## A0A287L5S7, Uncharacterized protein in Hordeum vulgare

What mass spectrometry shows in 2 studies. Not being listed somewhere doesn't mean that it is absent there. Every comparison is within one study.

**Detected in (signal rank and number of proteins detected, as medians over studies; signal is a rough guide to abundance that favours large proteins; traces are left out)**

• root  rank 950 of 1900 (1 study)
• shoot  rank 1200 of 1800 (1 study)
• root tip  rank 2500 of 3900 (1 study)